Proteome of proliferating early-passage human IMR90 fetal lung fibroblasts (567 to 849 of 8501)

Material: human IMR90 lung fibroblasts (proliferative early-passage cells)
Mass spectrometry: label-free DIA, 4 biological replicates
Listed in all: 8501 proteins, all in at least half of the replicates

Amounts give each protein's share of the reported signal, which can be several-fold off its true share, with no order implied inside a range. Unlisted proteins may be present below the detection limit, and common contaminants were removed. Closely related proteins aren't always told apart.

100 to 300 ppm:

| symbol | protein |
| --- | --- |
| ABCD3 | ATP-binding cassette sub-family D member 3 |
| ABCF3 | ATP-binding cassette sub-family F member 3 |
| ACACA | Acetyl-CoA carboxylase 1 |
| ACADVL | Very long-chain specific acyl-CoA dehydrogenase, mitochondrial |
| ACAT1 | Acetyl-CoA acetyltransferase, mitochondrial |
| ADH5 | Alcohol dehydrogenase class-3 |
| AFAP1 | Actin filament-associated protein 1 |
| ALCAM | CD166 antigen |
| ALDH18A1 | Delta-1-pyrroline-5-carboxylate synthase |
| ALDH3A2 | Aldehyde dehydrogenase family 3 member A2 |
| ANXA11 | Annexin A11 |
| AP2A1 | AP-2 complex subunit alpha-1 |
| AP2M1 | AP-2 complex subunit mu |
| AP2S1 | AP-2 complex subunit sigma |
| API5 | Apoptosis inhibitor 5 |
| ARF6 | ADP-ribosylation factor 6 |
| ARHGAP12 | Rho GTPase-activating protein 12 |
| ARL1 | ADP-ribosylation factor-like protein 1 |
| ARPC1A | Actin-related protein 2/3 complex subunit 1A |
| ARPC1B | Actin-related protein 2/3 complex subunit 1B |
| ARRDC1 | Arrestin domain-containing protein 1 |
| ASPH | Aspartyl/asparaginyl beta-hydroxylase |
| ATAD3A | ATPase family AAA domain-containing protein 3A |
| ATIC | Bifunctional purine biosynthesis protein ATIC |
| ATL3 | Atlastin-3 |
| ATP1B3 | Sodium/potassium-transporting ATPase subunit beta-3 |
| ATP2A2 | Sarcoplasmic/endoplasmic reticulum calcium ATPase 2 |
| ATP5F1C | ATP synthase F(1) complex subunit gamma, mitochondrial |
| ATP5IF1 | ATPase inhibitor, mitochondrial |
| ATP6V1A | V-type proton ATPase catalytic subunit A |
| ATP6V1B2 | V-type proton ATPase subunit B, brain isoform |
| ATP6V1C1 | V-type proton ATPase subunit C 1 |
| BSG | Basigin |
| BZW1 | eIF5-mimic protein 2 |
| C4A | Complement C4-A |
| CACYBP | Calcyclin-binding protein |
| CAMK2D | Calcium/calmodulin-dependent protein kinase type II subunit delta |
| CAND1 | Cullin-associated NEDD8-dissociated protein 1 |
| CAPRIN1 | Caprin-1 |
| CAPZA2 | F-actin-capping protein subunit alpha-2 |
| CAVIN3 | Caveolae-associated protein 3 |
| CBR1 | Carbonyl reductase [NADPH] 1 |
| CD47 | Leukocyte surface antigen CD47 |
| CDC42BPA | Serine/threonine-protein kinase MRCK alpha |
| CEP170 | Centrosomal protein of 170 kDa |
| CFL2 | Cofilin-2 |
| CHD4 | Chromodomain-helicase-DNA-binding protein 4 |
| CLDN11 | Claudin-11 |
| CLUH | Clustered mitochondria protein homolog |
| COL12A1 | Collagen alpha-1(XII) chain |
| CORO1B | Coronin-1B |
| COX5B | Cytochrome c oxidase subunit 5B, mitochondrial |
| CPNE3 | Copine-3 |
| CSTB | Cystatin-B |
| CTBP2 | C-terminal-binding protein 2 |
| CTSB | Cathepsin B |
| CUL4A | Cullin-4A |
| CYCS | Cytochrome c |
| DARS1 | Aspartate--tRNA ligase, cytoplasmic |
| DDB1 | DNA damage-binding protein 1 |
| DDX17 | Probable ATP-dependent RNA helicase DDX17 |
| DDX21 | Nucleolar RNA helicase 2 |
| DEK | Protein DEK |
| DHX15 | ATP-dependent RNA helicase DHX15 |
| DLD | Dihydrolipoyl dehydrogenase, mitochondrial |
| DLST | Dihydrolipoyllysine-residue succinyltransferase component of 2-oxoglutarate dehydrogenase complex, mitochondrial |
| DNAJA1 | DnaJ homolog subfamily A member 1 |
| DUT | Deoxyuridine 5'-triphosphate nucleotidohydrolase, mitochondrial |
| EHD3 | EH domain-containing protein 3 |
| EIF2S1 | Eukaryotic translation initiation factor 2 subunit 1 |
| EIF2S3 | Eukaryotic translation initiation factor 2 subunit 3 |
| EIF3A | Eukaryotic translation initiation factor 3 subunit A |
| EIF3C | Eukaryotic translation initiation factor 3 subunit C |
| EIF3D | Eukaryotic translation initiation factor 3 subunit D |
| EIF3I | Eukaryotic translation initiation factor 3 subunit I |
| EIF3L | Eukaryotic translation initiation factor 3 subunit L |
| EIF4B | Eukaryotic translation initiation factor 4B |
| EIF6 | Eukaryotic translation initiation factor 6 |
| ELOB | Elongin-B |
| EMD | Emerin |
| EPRS1 | Bifunctional glutamate/proline--tRNA ligase |
| ESD | S-formylglutathione hydrolase |
| ETF1 | Eukaryotic peptide chain release factor subunit 1 |
| EWSR1 | RNA-binding protein EWS |
| FERMT2 | Fermitin family homolog 2 |
| FH | Fumarate hydratase, mitochondrial |
| FHL2 | Four and a half LIM domains protein 2 |
| FTH1 | Ferritin heavy chain |
| FUBP1 | Far upstream element-binding protein 1 |
| FXR1 | RNA-binding protein FXR1 |
| G3BP2 | Ras GTPase-activating protein-binding protein 2 |
| GCN1 | Stalled ribosome sensor GCN1 |
| GDI1 | Rab GDP dissociation inhibitor alpha |
| GFPT1 | Glutamine--fructose-6-phosphate aminotransferase [isomerizing] 1 |
| GLO1 | Lactoylglutathione lyase |
| GLUD1 | Glutamate dehydrogenase |
| GMPS | GMP synthase [glutamine-hydrolyzing] |
| GNAI2 | Guanine nucleotide-binding protein G(i) subunit alpha-2 |
| GNB1 | Guanine nucleotide-binding protein G(I)/G(S)/G(T) subunit beta-1 |
| GRIPAP1 | GRIP1-associated protein 1 |
| GXYLT1 | Glucoside xylosyltransferase 1 |
| H1-3 | Histone H1.3 |
| HADHA | Trifunctional enzyme subunit alpha, mitochondrial |
| HADHB | Trifunctional enzyme subunit beta, mitochondrial |
| HEBP2 | Heme-binding protein 2 |
| HEXB | Beta-hexosaminidase subunit beta |
| HINT1 | Adenosine 5'-monophosphoramidase HINT1 |
| HINT2 | Adenosine 5'-monophosphoramidase HINT2 |
| HK1 | Hexokinase-1 |
| HM13 | Signal peptide peptidase |
| HMGB2 | High mobility group protein B2 |
| HMGN3 | High mobility group nucleosome-binding domain-containing protein 3 |
| HNRNPA0 | Heterogeneous nuclear ribonucleoprotein A0 |
| HNRNPDL | Heterogeneous nuclear ribonucleoprotein D-like |
| HNRNPH3 | Heterogeneous nuclear ribonucleoprotein H3 |
| HNRNPUL1 | Heterogeneous nuclear ribonucleoprotein U-like protein 1 |
| HNRNPUL2 | Heterogeneous nuclear ribonucleoprotein U-like protein 2 |
| HP1BP3 | Heterochromatin protein 1-binding protein 3 |
| IDUA | Alpha-L-iduronidase |
| IFITM3 | Interferon induced transmembrane protein 3 |
| IGF2BP1 | Insulin-like growth factor 2 mRNA-binding protein 1 |
| IKBIP | Inhibitor of nuclear factor kappa-B kinase-interacting protein |
| IMPDH1 | Inosine-5'-monophosphate dehydrogenase 1 |
| IMPDH2 | Inosine-5'-monophosphate dehydrogenase 2 |
| IPO7 | Importin-7 |
| IPO9 | Importin-9 |
| KARS1 | Lysine--tRNA ligase |
| KPNA4 | Importin subunit alpha-3 |
| LIMA1 | LIM domain and actin-binding protein 1 |
| LMAN1 | Protein ERGIC-53 |
| LMAN2 | Vesicular integral-membrane protein VIP36 |
| LMNB2 | Lamin-B2 |
| LMO7 | LIM domain 7 |
| LRRC40 | Leucine-rich repeat-containing protein 40 |
| MACROH2A1 | Core histone macro-H2A.1 |
| MACROH2A2 | Core histone macro-H2A.2 |
| MAPRE1 | Microtubule-associated protein RP/EB family member 1 |
| MBD2 | Methyl-CpG-binding domain protein 2 |
| MCM7 | DNA replication licensing factor MCM7 |
| ME1 | NADP-dependent malic enzyme |
| MFGE8 | Lactadherin |
| MGST3 | Glutathione S-transferase 3, mitochondrial |
| MMP14 | Matrix metalloproteinase-14 |
| MROH1 | Maestro heat-like repeat-containing protein family member 1 |
| MT-ATP6 | ATP synthase F(0) complex subunit a |
| MTREX | Exosome RNA helicase MTR4 |
| MYBBP1A | Myb-binding protein 1A |
| NAMPT | Nicotinamide phosphoribosyltransferase |
| NARS1 | Asparagine--tRNA ligase, cytoplasmic |
| NCEH1 | Neutral cholesterol ester hydrolase 1 |
| NECAP2 | Adaptin ear-binding coat-associated protein 2 |
| NES | Nestin |
| NIBAN2 | Protein Niban 2 |
| NNT | NAD(P) transhydrogenase, mitochondrial |
| NPEPPS | Puromycin-sensitive aminopeptidase |
| NRM | Nurim |
| NUBP2 | Cytosolic Fe-S cluster assembly factor NUBP2 |
| NUCKS1 | Nuclear ubiquitous casein and cyclin-dependent kinase substrate 1 |
| NUDC | Nuclear migration protein nudC |
| OLA1 | Obg-like ATPase 1 |
| P4HA2 | Prolyl 4-hydroxylase subunit alpha-2 |
| PAFAH1B2 | Platelet-activating factor acetylhydrolase IB subunit alpha2 |
| PAICS | Bifunctional phosphoribosylaminoimidazole carboxylase/phosphoribosylaminoimidazole succinocarboxamide synthetase |
| PAPSS2 | Bifunctional 3'-phosphoadenosine 5'-phosphosulfate synthase 2 |
| PDCD6IP | Programmed cell death 6-interacting protein |
| PDE1C | Dual specificity calcium/calmodulin-dependent 3',5'-cyclic nucleotide phosphodiesterase 1C |
| PDLIM5 | PDZ and LIM domain protein 5 |
| PEPD | Xaa-Pro dipeptidase |
| PHGDH | D-3-phosphoglycerate dehydrogenase |
| PLD3 | 5'-3' exonuclease PLD3 |
| PLOD1 | Procollagen-lysine,2-oxoglutarate 5-dioxygenase 1 |
| PMM2 | Phosphomannomutase 2 |
| POLR1C | DNA-directed RNA polymerases I and III subunit RPAC1 |
| PPA1 | Inorganic pyrophosphatase |
| PRKAR1A | cAMP-dependent protein kinase type I-alpha regulatory subunit |
| PRMT1 | Protein arginine N-methyltransferase 1 |
| PRPF19 | Pre-mRNA-processing factor 19 |
| PRPS2 | Ribose-phosphate pyrophosphokinase 2 |
| PSMA5 | Proteasome subunit alpha type-5 |
| PSMB1 | Proteasome subunit beta type-1 |
| PSMB3 | Proteasome subunit beta type-3 |
| PSMB7 | Proteasome subunit beta type-7 |
| PSMC3 | 26S proteasome regulatory subunit 6A |
| PSMC4 | 26S proteasome regulatory subunit 6B |
| PSMC5 | 26S proteasome regulatory subunit 8 |
| PSMD14 | 26S proteasome non-ATPase regulatory subunit 14 |
| PSMD3 | 26S proteasome non-ATPase regulatory subunit 3 |
| PSMD6 | 26S proteasome non-ATPase regulatory subunit 6 |
| PSMD8 | 26S proteasome non-ATPase regulatory subunit 8 |
| PTMS | Parathymosin |
| PYGB | Glycogen phosphorylase, brain form |
| PYGL | Glycogen phosphorylase, liver form |
| QARS1 | Glutamine--tRNA ligase |
| RAB10 | Ras-related protein Rab-10 |
| RAB14 | Ras-related protein Rab-14 |
| RAB18 | Ras-related protein Rab-18 |
| RAB32 | Ras-related protein Rab-32 |
| RAB3B | Ras-related protein Rab-3B |
| RAD23B | UV excision repair protein RAD23 homolog B |
| RAD51C | DNA repair protein RAD51 homolog 3 |
| RAI14 | Ankycorbin |
| RANBP1 | Ran-specific GTPase-activating protein |
| RANGAP1 | Ran GTPase-activating protein 1 |
| RAP2C | Ras-related protein Rap-2c |
| RARS1 | Arginine--tRNA ligase, cytoplasmic |
| RCN1 | Reticulocalbin-1 |
| RECQL | ATP-dependent DNA helicase Q1 |
| REEP5 | Receptor expression-enhancing protein 5 |
| RER1 | Protein RER1 |
| REXO2 | Oligoribonuclease, mitochondrial |
| RHOT2 | Mitochondrial Rho GTPase 2 |
| RNF20 | E3 ubiquitin-protein ligase BRE1A |
| RPS27L | Ribosomal protein eS27-like |
| RPS29 | Small ribosomal subunit protein uS14 |
| RRAS | Ras-related protein R-Ras |
| RSL1D1 | Ribosomal L1 domain-containing protein 1 |
| RTCB | RNA-splicing ligase RtcB homolog |
| RTF1 | RNA polymerase-associated protein RTF1 homolog |
| RTN3 | Reticulon-3 |
| S100A13 | Protein S100-A13 |
| SCARB2 | Lysosome membrane protein 2 |
| SDCBP | Syntenin-1 |
| SEC13 | Protein SEC13 homolog |
| SEC23B | Protein transport protein Sec23B |
| SEC31A | Protein transport protein Sec31A |
| SEC61B | Protein transport protein Sec61 subunit beta |
| SEPTIN8 | Septin-8 |
| SERINC5 | Serine incorporator 5 |
| SERPINE1 | Plasminogen activator inhibitor 1 |
| SF3B1 | Splicing factor 3B subunit 1 |
| SHMT2 | Serine hydroxymethyltransferase, mitochondrial |
| SLC16A3 | Monocarboxylate transporter 4 |
| SLC1A5 | Neutral amino acid transporter B(0) |
| SLC27A4 | Long-chain fatty acid transport protein 4 |
| SLC3A2 | Amino acid transporter heavy chain SLC3A2 |
| SMS | Spermine synthase |
| SNRNP70 | U1 small nuclear ribonucleoprotein 70 kDa |
| SNRPA | U1 small nuclear ribonucleoprotein A |
| SNX3 | Sorting nexin-3 |
| SPART | Spartin |
| SPTAN1 | Spectrin alpha chain, non-erythrocytic 1 |
| SQSTM1 | Sequestosome-1 |
| SRM | Spermidine synthase |
| SRP14 | Signal recognition particle 14 kDa protein |
| SSB | Lupus La protein |
| SSR1 | Translocon-associated protein subunit alpha |
| STOM | Stomatin |
| STRAP | Serine-threonine kinase receptor-associated protein |
| SUB1 | Activated RNA polymerase II transcriptional coactivator p15 |
| SUMO2 | Small ubiquitin-related modifier 2 |
| SUPT6H | Transcription elongation factor SPT6 |
| SYPL1 | Synaptophysin-like protein 1 |
| TARS1 | Threonine--tRNA ligase 1, cytoplasmic |
| TECR | Very-long-chain enoyl-CoA reductase |
| TFG | Protein TFG |
| TGM2 | Protein-glutamine gamma-glutamyltransferase 2 |
| THRAP3 | Thyroid hormone receptor-associated protein 3 |
| TICAM2 | TIR domain-containing adapter molecule 2 |
| TM9SF4 | Transmembrane 9 superfamily member 4 |
| TMED2 | Transmembrane emp24 domain-containing protein 2 |
| TMED9 | Transmembrane emp24 domain-containing protein 9 |
| TMEM109 | Voltage-gated monoatomic cation channel TMEM109 |
| TMEM33 | Transmembrane protein 33 |
| TMPO | Lamina-associated polypeptide 2, isoform alpha |
| TNPO1 | Transportin-1 |
| TPD52L2 | Tumor protein D54 |
| TRAM1 | Translocating chain-associated membrane protein 1 |
| TRIP10 | Cdc42-interacting protein 4 |
| TUFM | Elongation factor Tu, mitochondrial |
| TXNDC12 | Thioredoxin domain-containing protein 12 |
| TXNDC17 | Thioredoxin domain-containing protein 17 |
| U2AF1 | Splicing factor U2AF 35 kDa subunit |
| UAP1 | UDP-N-acetylhexosamine pyrophosphorylase |
| UTP14A | U3 small nucleolar RNA-associated protein 14 homolog A |
| UTRN | Utrophin |
| VARS1 | Valine--tRNA ligase |
| VDAC3 | Non-selective voltage-gated ion channel VDAC3 |
| VPS26B | Vacuolar protein sorting-associated protein 26B |
| VPS35 | Vacuolar protein sorting-associated protein 35 |
| WARS1 | Tryptophan--tRNA ligase, cytoplasmic |
| XPO1 | Exportin-1 |
| YARS1 | Tyrosine--tRNA ligase, cytoplasmic |
| ZC3H7B | Zinc finger CCCH domain-containing protein 7B |